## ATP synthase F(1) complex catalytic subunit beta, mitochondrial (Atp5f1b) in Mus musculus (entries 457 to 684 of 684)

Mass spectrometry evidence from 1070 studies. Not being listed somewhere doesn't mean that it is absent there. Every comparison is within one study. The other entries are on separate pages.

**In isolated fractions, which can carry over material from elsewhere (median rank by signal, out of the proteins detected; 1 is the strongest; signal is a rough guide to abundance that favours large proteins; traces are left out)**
- skeletal muscle, cytosol  rank 21 of 1500 (1 study)
- skeletal muscle, myofibrillar fraction  rank 18 of 1100 (1 study)
- RAW264.7 cells, phagosomes  rank 30 of 2800 (1 study)
- lung, nuclear extract  rank 49 of 7400 (1 study)
- adipocytes, extracellular vesicles  rank 24 of 1800 (1 study)
- primary hepatocytes, culture medium  rank 34 of 2900 (1 study)
- macrophages, ribosomes  rank 25 of 1400 (1 study)
- Engelbreth-Holm-Swarm sarcoma, extracellular matrix  rank 27 of 1600 (1 study)
- urinary bladder, integral membranes  rank 29 of 1800 (1 study)
- 3T3-L1 adipocytes, lipid droplets  rank 4 of 34 (1 study)
- brain, myelin  rank 19 of 640 (5 studies, 15 to 86)
- retina outer nuclear layer, outer nuclear layer  rank 43 of 3200 (1 study)
- lung, integral membranes  rank 37 of 2200 (1 study)
- heart, integral membranes  rank 27 of 1100 (1 study)
- kidney, integral membranes  rank 35 of 1700 (1 study)
- C2C12 cells, nucleus  rank 65 of 5800 (1 study)
- brown adipose tissue, mitochondria  rank 29 of 1100 (7 studies, 19 to 85)
- iKras PDAC cells, OOPS organic phase  rank 46 of 2600 (1 study)
- striatum, extracellular vesicles  rank 26 of 790 (1 study)
- cerebral cortex, cytosol  rank 87 of 8200 (1 study)
- cerebral cortex, synaptic membranes  rank 33 of 1100 (1 study)
- dental epithelium, cytoplasm  rank 28 of 790 (1 study)
- brain, nucleus  rank 40 of 1600 (2 studies, 39 to 42)
- triceps brachii muscle, myofibrillar fraction  rank 22 of 460 (1 study)
- lung, soluble fraction  rank 46 of 1900 (1 study)
- RAW264.7 cells, extracellular vesicles  rank 34 of 930 (1 study)
- hippocampus, plaque penumbra 2  rank 24 of 440 (1 study)
- embryonic stem cells, nuclear extract  rank 67 of 3200 (2 studies, 12 to 120)
- hippocampus, plaque penumbra 1  rank 23 of 360 (1 study)
- 4T1 cells, big extracellular vesicles  rank 31 of 620 (1 study)
- small intestine, extracellular vesicles  rank 39 of 900 (1 study)
- liver, nucleus  rank 69 of 2800 (1 study)
- bone marrow-derived macrophages, phagosomes  rank 62 of 2100 (1 study)
- spleen, integral membranes  rank 68 of 2200 (1 study)
- neocortex, polysomes  rank 64 of 2000 (1 study)
- stem cells, chromatin  rank 95 of 4300 (1 study)
- gonadal white adipocytes, culture medium  rank 120 of 6900 (1 study)
- TKE2 cells, extracellular vesicles  rank 52 of 1200 (1 study)
- embryonic stem cells, ribosome pellet  rank 45 of 730 (1 study)
- placenta, extracellular vesicles  rank 59 of 1200 (1 study)
- embryonic stem cells, cytosol  rank 100 of 3300 (1 study)
- hippocampus, senile plaques  rank 30 of 250 (1 study)
- E0771 LM2 cells, plasma membrane  rank 110 of 3300 (1 study)
- induced regulatory T cells, cell surface  rank 96 of 2400 (1 study)
- embryonic fibroblasts, chromatin gradient fraction 2  rank 89 of 1900 (1 study)
- liver, decellularized extracellular matrix  rank 20 of 87 (1 study)
- Matrigel, extracellular matrix  rank 47 of 460 (1 study)
- intestine, integral membranes  rank 96 of 1900 (1 study)
- spleen macrophages, culture medium  rank 37 of 280 (1 study)
- skeletal muscle, insoluble fraction  rank 94 of 1800 (1 study)
- lung, insoluble fraction  rank 100 of 2000 (1 study)
- cortical cultures, culture medium  rank 130 of 2500 (1 study)
- J774 macrophages, light membranes  rank 140 of 3100 (1 study)
- brain, pericentric heterochromatin  rank 140 of 2800 (1 study)
- embryonic stem cells, nucleus  rank 180 of 4200 (3 studies, 45 to 430)
- liver, extracellular matrix  rank 150 of 2800 (1 study)
- B16-F10 cells, extracellular vesicles  rank 110 of 1500 (1 study)
- cortical neurons, membranes  rank 130 of 1900 (1 study)
- small intestinal epithelial cells, cytosol  rank 200 of 4900 (1 study)
- embryonic fibroblasts, chromatin gradient fraction 3  rank 92 of 990 (1 study)
- dental epithelium, nucleus  rank 130 of 2000 (1 study)
- feces, extracellular proteins (Mus musculus with microbial community)  rank 58 of 370 (1 study)
- embryonic fibroblasts, chromatin gradient fraction 4  rank 140 of 1900 (1 study)
- embryonic stem cells, acid-extracted histones  rank 89 of 720 (2 studies, 8 to 170)
- tail tendon, soluble fraction  rank 170 of 2600 (1 study)
- embryonic stem cells, cell surface  rank 110 of 1000 (1 study)
- reprogrammed hepatocytes, culture medium  rank 150 of 1700 (1 study)
- hippocampus, cytosol  rank 340 of 7800 (1 study)
- Neuro-2a cells, insoluble fraction  rank 110 of 800 (1 study)
- cortical cultures, culture medium (Mus musculus with Human alphaherpesvirus 1)  rank 210 of 2600 (1 study)
- pancreas, extracellular matrix-enriched fraction  rank 140 of 1200 (1 study)
- lens, membranes  rank 77 of 330 (1 study)
- testis, 80S ribosomes  rank 160 of 1400 (1 study)
- hippocampus, autophagic vesicles  rank 190 of 1800 (1 study)
- liver, post-nuclear supernatant  rank 280 of 3800 (1 study)
- brain, peptide fraction (molecular weight cut-off filtrate)  rank 120 of 630 (1 study)
- brain endothelial cells, extracellular vesicles  rank 330 of 4900 (1 study)
- embryonic tissues, ribosomes  rank 120 of 570 (1 study)
- iKras PDAC cells, RNA-bound proteins (OOPS interface)  rank 230 of 2200 (1 study)
- splenic dendritic cells, plasma membrane  rank 190 of 1400 (1 study)
- embryonic stem cells, ribosome-associated proteins  rank 140 of 730 (1 study)
- lung, extracellular vesicles  rank 260 of 2600 (1 study)
- forebrain, ribosome-enriched fraction  rank 100 of 400 (1 study)
- blood plasma, extracellular vesicles  rank 180 of 1200 (2 studies, 83 to 280)
- embryonic stem cells, mitotic chromosomes  rank 300 of 3100 (1 study)
- MH-S cells, extracellular vesicles  rank 370 of 4300 (1 study)
- B16-F1 cells, extracellular vesicles  rank 230 of 1500 (1 study)
- bone marrow-derived macrophages, extracellular vesicles  rank 180 of 830 (1 study)
- T-cell blasts, T-cell immunological synaptosomes  rank 370 of 3300 (1 study)
- pluripotent stem cells, chromatin  rank 530 of 5600 (1 study)
- B16-F10 cells, protein aggregates  rank 270 of 1400 (1 study)
- 3T3-J2 fibroblasts, culture medium  rank 240 of 1100 (1 study)
- hepatocytes, culture medium  rank 280 of 1400 (1 study)
- brain, extracellular vesicles  rank 340 of 2100 (3 studies, 330 to 400)
- prostate dorsolateral lobe, extracellular matrix  rank 260 of 1200 (1 study)
- brain, RNA-bound proteins (XRNAX)  rank 200 of 670 (1 study)
- bone marrow neutrophils, neutrophil extracellular traps (Mus musculus with SFTS virus)  rank 510 of 4200 (1 study)
- epiblast stem cells, chromatin  rank 500 of 4000 (1 study)
- brain endothelial cells, culture medium  rank 360 of 2000 (1 study)
- pachytene/diplotene/diakinesis spermatocytes, chromatin  rank 360 of 2000 (1 study)
- fibroblasts, culture medium  rank 350 of 1900 (2 studies, 63 to 640)
- hippocampus, soluble fraction  rank 320 of 1500 (1 study)
- hepatic stellate cells, cytosol  rank 470 of 3100 (1 study)
- B16-F1R2 cells, extracellular vesicles  rank 340 of 1500 (1 study)
- 4T1 cells, extracellular vesicles  rank 300 of 1100 (1 study)
- SCLC cells, extracellular vesicles  rank 450 of 2300 (1 study)
- tail tendon, high salt/SDS extract  rank 330 of 1100 (1 study)
- liver, pericentric heterochromatin  rank 470 of 2100 (1 study)
- 9091 pancreatic cancer cells, culture medium  rank 530 of 2700 (1 study)
- bone marrow neutrophils, neutrophil extracellular traps  rank 700 of 4600 (1 study)
- early differentiated embryonic stem cells, chromatin  rank 700 of 4200 (1 study)
- bone marrow, cytoplasm  rank 970 of 7300 (1 study)
- 8661 pancreatic cancer cells, culture medium  rank 590 of 2600 (1 study)
- T-cell blasts, exosomes  rank 720 of 3500 (1 study)
- dermal microvascular endothelial cells, extracellular vesicles  rank 760 of 3300 (1 study)
- cancer-associated fibroblasts, culture medium  rank 860 of 3400 (1 study)
- astrocytes, culture medium  rank 1000 of 3400 (1 study)
- embryonic stem cells, chromatin  rank 1600 of 6100 (2 studies, 840 to 2300)

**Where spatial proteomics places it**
- mitochondrion  cortical neurons, primary neurons, liver, E14TG2a cells, RAW264.7 cells

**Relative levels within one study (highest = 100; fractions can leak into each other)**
- heart mitochondria 100, liver mitochondria 34, kidney mitochondria 34, brown adipose tissue mitochondria 8
- blastocyst 100, morula 52, 8-cell embryo 44, 1-cell embryo 38, down to germinal vesicle oocytes 28
- heart 100, kidney 56, cerebellum 44, skeletal muscle 44, down to spleen 25
- kidney 100, lung 35, thymus 9, spleen 9
- brain nucleus 100, liver nucleus 50, brain pericentric heterochromatin 24, liver pericentric heterochromatin 4
- skeletal muscle 100, muscle-tendon junction 96, tendon 50
- cultured microglia 100, BV-2 cells 85, microglia 49
- heart 100, skeletal muscle 44, kidney 27, liver 20, down to small intestine 2
- fractions of 4T1 cells: blebbisomes 100, 2800 g pellet 64, motile vesicles 18, large extracellular vesicles 14, down to small extracellular vesicles 1

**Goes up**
- blastocysts from C57BL/6J female x PWK/PhJ male mice, cultured in vitro from 8-cell embryos vs full-grown oocytes of C57BL/6J female mice; blastocyst vs full-grown oocyte: 2.2-fold (n=2)
- conditioned medium (secretome) of cultured wild-type mouse bone marrow-derived macrophages; M1 polarisation vs M0, wild-type macrophages: 1.7-fold (n=4)
- flow-sorted bone marrow neutrophils of adult mice; Candida albicans infection (5 days) vs PBS injection: 1.7-fold (n=3)
- brain of C57BL/6J mice; 4 weeks vs 1 week of age: 2.5-fold (n=9)
- C2C12 mouse myoblast cells; Zbed6 knockout vs wild type: 1.6-fold
- mouse embryonic fibroblasts and early iPSC colonies during reprogramming with Yamanaka factors; CYLD-deficient vs wild-type, day 3 of reprogramming: 1.9-fold (n=3)
- mouse embryonic fibroblasts and early iPSC colonies during reprogramming with Yamanaka factors; CYLD-deficient vs wild-type, day 4 of reprogramming: 1.9-fold (n=3)
- immortalized mouse embryonic fibroblasts; Lonp1 siRNA knockdown (48 h) vs non-targeting siRNA: 1.7-fold (n=3)
- immortalized mouse embryonic fibroblasts; Clpp knockout plus Lonp1 knockdown vs control: 1.9-fold (n=3)
- immortalized mouse embryonic fibroblasts; Lonp1 siRNA knockdown vs non-targeting siRNA, both in Clpp knockout cells: 1.8-fold (n=3)
- mouse HL-1 cardiomyocyte cells; hypoxia (10% O2) 48 h vs normoxia: 1.6-fold (n=3)
- neutrophils differentiated from mouse Hoxb8 cells for 4 days vs mouse Hoxb8 cell-derived progenitors, before differentiation; day 4 neutrophils vs day 0 progenitors, control cells: 1.6-fold (n=3)
- mini-gut organoids grown from mouse Lgr5+ intestinal stem cells in Matrigel; differentiated enterocyte-like state (Wnt inhibition with IWP-2) vs crypt-like state (Wnt stimulation with CHIR99021): 1.7-fold (n=3)
- mini-gut organoids grown in Matrigel from mouse Lgr5+ intestinal stem cells; differentiated (Wnt inhibition, IWP-2) vs crypt-like (Wnt stimulation, CHIR99021): 1.7-fold (n=3)
- kidney of C57BL/6J mice; 4 weeks vs 1 week of age: 3-fold (n=10)
- leukemia stem cell-enriched GFP+Kit+ bone marrow cells from mice transplanted with LSK cells transduced with an oncogene; AML1-ETO-driven vs MLL-AF9-driven leukemia: 1.6-fold (n=4)
- liver of male C57BL/6 mice; NPLC0393 vs no NPLC0393, both with CCl4: 1.8-fold (n=3)
- cytoplasmic fraction of livers from 3-month-old C57BL/6 mice; p62 T352A knock-in vs p62 wild type, both with hepatocyte Atg7 knockout: 1.6-fold
- mouse embryonic fibroblast (MEF) cells; osmotic stress (sucrose 450 mosm/L, 24 h) vs control medium, both mock transfected: 1.6-fold (n=5)
- sorted blood reticulocytes of mice; Ube2h conditional knockout (Vav1-Cre) vs wild type: 1.3-fold (n=3)
- subcutaneous white adipose tissue of male C57BL/6J mice; cold (5 °C) vs thermoneutral (30 °C), 3 weeks: 1.7-fold (n=5)
- laser-capture microdissected tail tendon bundles of C57BL/6 mouse embryos; embryonic day 14.5 vs embryonic day 12.5: 1.8-fold (n=3)

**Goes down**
- conditioned medium of lethally irradiated mouse 3T3-J2 fibroblast feeder cells; low-quality vs standard-quality feeder layer, medium at 6 h: 4.5-fold (n=3)
- conditioned medium of lethally irradiated mouse 3T3-J2 fibroblast feeder cells; low-quality vs standard-quality feeder layer, medium at 16 h: 2.2-fold (n=3)
- 3T3-L1 adipocytes differentiated in culture; Lactobacillus reuteri lysate vs untreated, day 8 of differentiation: 1.7-fold (n=4)
- secreted proteins in concentrated culture supernatant of mouse 9091 pancreatic cancer cells; trametinib plus nintedanib (3 days) vs untreated: 8.8-fold (n=3)
- myelin purified from brains of mice; Fa2h knockout vs wild type, at 13 months of age: 1.3-fold (n=3)
- bronchoalveolar lavage fluid of mice; LPS (48 h) vs unchallenged, wild type mice: 3.6-fold
- bronchoalveolar lavage fluid of mice; LPS (48 h) vs unchallenged, mannose receptor knockout mice: 3.3-fold
- naive CD4 T cells sorted from lymph nodes of mice; Cct8 knockout vs wild type, resting: 1.7-fold (n=3)
- EpCAM+ colonic epithelial cells sorted from distal colon of C57BL/6 mice; wild-type C. rodentium-attached cells (6 dpi) vs uninfected: 1.5-fold (n=3)
- EpCAM+ colonic epithelial cells sorted from distal colon of C57BL/6 mice; CRM12 C. rodentium-attached cells (6 dpi) vs uninfected: 1.3-fold (n=3)
- in vitro activated cytotoxic T lymphocytes from mouse, maintained in IL-2; Usp30 knockout vs wild type, IL-2 maintained: 2.4-fold (n=4)
- in vitro activated cytotoxic T lymphocytes from mouse, maintained in IL-2; Usp30 knockout vs wild type, both restimulated with anti-CD3 for 4.5 h: 2.4-fold (n=4)
- in vitro activated cytotoxic T lymphocytes from mouse, maintained in IL-2; Usp30 knockout vs wild type, both restimulated with anti-CD3 for 4.5 h plus cycloheximide: 2.7-fold (n=4)
- ribosome-associated proteins enriched by RAPIDASH from mouse E14 embryonic stem cells vs ribosome-containing sucrose cushion pellet from mouse E14 embryonic stem cells; RAPIDASH eluate vs sucrose cushion pellet: 2.2-fold (n=3)
- heart tissue of mice; heterozygous Chchd10 mutant knock-in vs wild type: 2.1-fold (n=4)
- NP-40 soluble fraction of left ventricles of 14-17 week old mice; Rbm20 P635L knock-in vs wild type: 1.3-fold (n=6)
- NP-40 soluble fraction of left ventricles of 14-17 week old mice; Rbm20 R636Q knock-in vs wild type: 1.6-fold (n=6)
- immortalized bone-marrow-derived macrophages from mice; Pam3CSK4 priming then transfected lipid IVa vs untreated: 2.2-fold (n=3)
- intestinal epithelial cells isolated from the colon of mice; wild-type Citrobacter rodentium infection vs uninfected: 1.4-fold (n=2)
- kidney of adult mice; unilateral ureteral obstruction vs sham operation: 3-fold (n=5)
- whole lenses of postnatal day 30 C57BL/6J mice vs whole lenses of postnatal day 1 C57BL/6J mice; postnatal day 30 vs postnatal day 1, wild type: 1.9-fold (n=3)
- liver of C57BL/6N-background mice; Apc/Smad4 intestinal cancer cachexia vs wild-type littermates, males: 1.4-fold (n=2)
- liver of BALB/c nude mice; SEKI melanoma xenograft cachexia vs tumour-free controls, females: 1.4-fold (n=2)
- liver of BALB/c nude mice; SEKI melanoma xenograft cachexia vs tumour-free controls, males: 1.3-fold (n=2)
- decellularized and ECM-enriched liver of C57BL/6 mice; MC38 liver metastases vs intact liver: 3.9-fold (n=4)
- liver of male C57BL/6 mice; CCl4 vs olive oil control: 1.5-fold (n=3)
- liver of adult male B6129SF1/J mice; Western diet with sugar water vs low-fat control diet: 2.1-fold (n=10)
- cytoplasmic fraction of livers from 3-month-old C57BL/6 mice; hepatocyte-specific Atg7 knockout vs control: 2.1-fold
- cytoplasmic fraction of livers from 3-month-old C57BL/6 mice; hepatocyte Atg7 knockout with p62 S351A vs control: 1.9-fold
- matrix vesicles isolated from extracellular matrix of MC3T3-E1 mouse osteoblast cultures; day 21 vs day 7 of osteogenic differentiation: 3-fold (n=3)
- SILAC heavy-labelled mouse MIN6 insulinoma cells; lean-mouse adipocyte EVs (ultracentrifugation) vs vehicle: 1.7-fold (n=4)
- SILAC heavy-labelled mouse MIN6 insulinoma cells; obese-mouse adipocyte EVs (ultracentrifugation) vs vehicle: 1.7-fold (n=4)
- oocytes isolated from mouse ovaries; postnatal day 5 vs day 2: 1.6-fold (n=6)
- right ventricle of mice; Pkp2 conditional knockout vs control: 1.6-fold (n=5)
- 24 h urine collections from adult LRP2(fl/fl);apoE-Cre mice; proximal tubule megalin deletion vs Cre-negative control, before cardiac arrest and CPR: 2.6-fold (n=2)

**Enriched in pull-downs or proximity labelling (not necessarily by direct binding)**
- APEX2 proximity-labelling streptavidin pull-downs from mouse C2C12 myoblasts; Twinkle-APEX2 vs empty vector: 3.6-fold (n=3)
- APEX2 proximity-labelling streptavidin pull-downs from mouse C2C12 myoblasts; Twinkle-K320E-APEX2 vs empty vector: 3.7-fold (n=3)
- BiCAP GFP-trap pull-downs of FAM134B1-Venus fragment complexes from C2C12 myotubes; doxycycline-induced V2 complementation vs no doxycycline: 2.3-fold (n=4)
- BiCAP GFP-trap pull-downs of FAM134B1-Venus fragment complexes from C2C12 myotubes; FAM134B1/FAM134B2 complex pull-down vs uninduced control: 3.1-fold (n=4)
- biotin-labeled proteins enriched from mouse cerebellum after in vivo photo-proximity labeling with GRID2 nanobody Nb381-DBF and labeling reagent 2; light irradiation (100 mA) vs no light: 2.2-fold (n=2)
- affinity pull-downs from cultured mouse cells; TBK1 pull-down vs GFP alone: 4.7-fold (n=8)
- affinity pull-downs from cultured mouse cells; TUBA4A pull-down vs GFP alone: 11-fold (n=8)
- anti-GR ChIP pull-downs from mouse embryonic fibroblasts; anti-GR pull-down vs IgG pull-down, in wild-type cells: 4.2-fold (n=3)
- streptavidin pull-downs of mitochondrial proximity-labeled proteins from dissociated kidney cells of healthy C57BL/6 mice; photocatalyst CAT-S labeling vs no-catalyst control: 2.7-fold (n=3)
- streptavidin pull-downs from mouse N2a cells stably expressing myc-APEX2-CCNF; APEX2-CCNF biotinylation with biotin-phenol vs without biotin-phenol: 3.6-fold (n=3)
- anti-HA pull-downs from mouse N2a cells stably expressing HA-FLAG-tagged proteins; HA-FLAG-CCNF pull-down vs HA-FLAG-TBC1D7 pull-down: 2.2-fold (n=3)
- anti-FLAG pull-downs from nuclear extracts of mouse P19 cells expressing Trnp1; FLAG-Trnp1 pull-down vs untagged Trnp1 control: 3.6-fold (n=3)
- antibody-guided proximity-labeling pull-downs from mouse RAW264.7 macrophage cells; SSBP1 antibody vs PABPC1 antibody: 2.6-fold (n=3)
- nucleic acid affinity pull-downs from lysates of mouse RAW 264.7 macrophages; 5' triphosphate ssRNA vs 5' hydroxyl ssRNA: 20-fold (n=4)
- anti-FLAG pull-downs from testis of adult mice; FLAG knock-in pull-down vs control pull-down: 1200-fold (n=2)

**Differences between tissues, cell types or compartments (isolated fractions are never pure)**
- Mus musculus 4T1 cells; big EVs vs small EVs: quantified only in big EVs (n=3)
- extracellular vesicles from mouse 4T1 breast cancer cells; MoVes vs small EVs: 44-fold higher (n=3)
- Mus musculus brain; MDVs vs parental mitochondria, PINK1 wild-type: 1.9-fold higher (n=3)
- Mus musculus brain; MDVs vs parental mitochondria, PINK1 knockout: 2.5-fold higher (n=3)
- Mus musculus mitochondria; heart vs brown adipose tissue: 13-fold higher (n=5)
- Mus musculus; heart vs skeletal muscle: 2.2-fold higher (n=4)
- laser-capture microdissected regions of mouse small intestine; crypt region (Paneth cell-enriched) vs smooth muscle: 3.1-fold lower (n=3)
- Mus musculus; kidney vs brain: 1.4-fold higher (n=2)
- Mus musculus nuclear extract; kidney vs liver, ZT4: 1.7-fold higher (n=3)
- Mus musculus nuclear extract; kidney vs liver, ZT7: 4.2-fold higher (n=3)
- Mus musculus; abscess vs cortex, 4 days post infection: 3.1-fold lower (n=3)
- heart tissue of mice; left atrium vs left ventricle: 1.5-fold lower (n=3)
- Mus musculus mitochondria; liver vs heart: 2.9-fold lower (n=5)
- Mus musculus liver; pericentric heterochromatin vs whole nuclei, liver: 10-fold lower (n=3)
- Mus musculus; lung vs kidney: 3.1-fold lower (n=3)
- Mus musculus nuclear extract; lung vs liver, ZT7: 2.3-fold higher (n=3)
- Mus musculus nuclear extract; lung vs liver, ZT10: 2.6-fold lower (n=3)
- Mus musculus; outer nuclear layer vs photoreceptor segments, in control mice: 7.6-fold lower (n=6)
- heart tissue of mice; right atrium vs right ventricle: 1.8-fold lower (n=3)
- Mus musculus; epithelial cell-enriched fraction vs whole jejunum tissue: 1.6-fold higher (n=9)
- Mus musculus T-cell blasts; TIS vs parental cell lysate: 5.3-fold lower (n=3)
- Mus musculus T-cell blasts; exosomes vs parental cell lysate: 27-fold lower (n=3)
- Mus musculus T-cell blasts; TIS vs parental cell lysate: 14-fold lower (n=3)
- Mus musculus T-cell blasts; exosomes vs parental cell lysate: 11-fold lower (n=3)
- soleus muscle of mice, dissected into parts; tendon vs central muscle: 1.9-fold lower (n=4)

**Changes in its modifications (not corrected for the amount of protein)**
- S21 phosphorylation (P56480): mouse embryonic stem cells grown in SILAC medium; etoposide (0.5 µM, 4 h) vs untreated: 1.8-fold lower (n=2)
- S529 phosphorylation (P56480): mouse Ba/F3 pro-B cells expressing JAK2; JAK2 V617F vs wild-type JAK2, both untreated: 3.7-fold lower (n=4)
- S529 phosphorylation (P56480): mouse Ba/F3 pro-B cells expressing JAK2; EPO vs untreated, wild-type JAK2: 1.6-fold lower (n=4)